Myl3 – Myosin light chain 3, Rattus norvegicus

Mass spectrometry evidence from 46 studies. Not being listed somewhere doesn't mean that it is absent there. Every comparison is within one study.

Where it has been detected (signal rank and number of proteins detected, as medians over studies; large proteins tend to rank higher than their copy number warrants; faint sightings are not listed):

- heart ventricle [#4 of 2100 (1 study)]
- atrial cardiomyocytes [#9 of 4400 (1 study)]
- heart [#7 of 2100 (14 studies, middle half 4 to 10)]
- heart left ventricle [#12 of 3000 (6 studies, 2 to 49)]
- right ventricle [#18 of 3200 (2 studies, 3 to 32)]
- primitive heart tube [#37 of 7100 (1 study)]
- muscle [#17 of 1400 (1 study)]
- cardiomyocytes [#39 of 3500 (4 studies, 3 to 100)]
- skeletal muscle [#47 of 2600 (2 studies, 34 to 60)]
- plantaris muscle [#31 of 1100 (1 study)]
- tibialis anterior muscle [#31 of 640 (1 study)]
- left ventricle [#120 of 5400 (1 study)]
- gastrocnemius muscle [#58 of 400 (1 study)]
- cardiac fibroblasts [#190 of 2800 (1 study)]
- cardiomyocyte-neuron co-culture [#220 of 2500 (1 study)]
- spleen [#340 of 2600 (1 study)]
- left atrium [#620 of 5600 (1 study)]
- right atrium [#700 of 5700 (1 study)]
- cochlea [#470 of 2000 (1 study)]
- lung [#820 of 5100 (1 study)]
- kidney [#1100 of 5100 (3 studies, 360 to 1200)]
- cerebellum molecular layer [#2000 of 5100 (1 study)]
- spinal cord [#2300 of 6600 (3 studies, 210 to 3100)]
- cerebellar white matter [#2200 of 4900 (1 study)]

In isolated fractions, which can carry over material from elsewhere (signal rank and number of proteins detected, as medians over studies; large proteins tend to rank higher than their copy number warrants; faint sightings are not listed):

- right ventricle, mitochondria [#110 of 2500 (1 study)]
- heart, mitochondria [#100 of 790 (1 study)]
- neonatal ventricular myocytes, culture medium [#120 of 620 (1 study)]

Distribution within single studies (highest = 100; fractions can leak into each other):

- right ventricle 100, left ventricle 33, left atrium 3, right atrium 3
- heart 100, skeletal muscle 65, spleen 3, kidney 1, down to testis 1
- skeletal muscle 100, kidney 5, lung 3, testis 1

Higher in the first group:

- after vs before heartbeat initiation at E10.0, in heart primordia of Wistar rat embryos at embryonic day 10.0: 2.7-fold (n=3)

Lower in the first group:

- Tbx18 transduction vs GFP transduction, in neonatal rat ventricular myocytes in culture: 1.3-fold (n=5)

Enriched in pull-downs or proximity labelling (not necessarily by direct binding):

- biotinylated (+H2O2) vs non-activated (-H2O2) Cavβ2b-APEX2 pull-down, in streptavidin pull-downs from adult rat cardiomyocytes expressing Cavβ2b-V5-APEX2, treated with biotin-phenol: 3.3-fold (n=3)
- PDE3A1-mCherry pull-down vs mCherry alone, in RFP-Trap pull-downs from neonatal rat ventricular myocytes: 3-fold (n=3)
- PDE3A2-mCherry pull-down vs mCherry alone, in RFP-Trap pull-downs from neonatal rat ventricular myocytes: 3-fold (n=3)

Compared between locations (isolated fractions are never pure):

- cardiac fibroblasts vs cardiomyocytes, in Rattus norvegicus: 5.7-fold lower (n=3)
- left atrium vs left ventricle, in heart tissue of rats: 11-fold lower (n=3)
- skeletal muscle vs liver, both fresh frozen, in Rattus norvegicus: 390-fold higher (n=4)
- right atrium vs right ventricle, in heart tissue of rats: 39-fold lower (n=3)
- leg muscle vs kidney, in Rattus norvegicus: 24-fold higher (n=4)
- testis vs kidney, in Rattus norvegicus: 9.7-fold lower (n=4)